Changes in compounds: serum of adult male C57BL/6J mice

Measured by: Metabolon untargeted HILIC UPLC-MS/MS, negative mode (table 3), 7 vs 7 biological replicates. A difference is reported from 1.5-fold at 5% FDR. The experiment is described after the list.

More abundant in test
- Ribose 1-phosphate  5.4x, 7/7 agree, q=0.03
- Mannose  2.1x, 7/7 agree, q=0.002
- 2S,3R-Dihydroxybutyric acid  1.9x, 7/7 agree, q=0.001
- 2-Hydroxyisovaleric acid  1.5x, 7/7 agree, q=0.009

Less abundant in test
- 2,6-Dihydroxybenzoic acid  6.5x, 3/3 agree, q=0.03
- Pimelic acid  4.7x, 7/7 agree, q=0.0008
- Sucrose  4.7x, 7/7 agree, q=0.009
- Decadienedioic acid (tentative)  2.7x, 7/7 agree, q=0.01
- Glucuronic acid  2.1x, 7/7 agree, q=0.01
- Maleic acid  1.8x, 7/7 agree, q=0.02
- Glycerophosphoglycerol  1.6x, 7/7 agree, q=0.009
- Glutaric acid  1.6x, 7/7 agree, q=0.03

The two groups: offspring high-fat diet vs control diet, mothers on control diet. Adult male C57BL/6 offspring of control-fed mothers were kept on either a high-fat or a control diet after weaning, and their serum was compared by untargeted HILIC LC-MS/MS in negative ion mode. This isolates the effect of the animal's own diet on circulating sugars and organic acids.

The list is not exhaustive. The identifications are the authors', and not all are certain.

Mannose is higher on the high-fat diet, which fits its known rise in circulation with obesity and insulin resistance. Ribose 1-phosphate is also higher. Several decreases, including sucrose, 2,6-dihydroxybenzoic acid and some dicarboxylic acids, probably reflect differences in the ingredients of the two diets.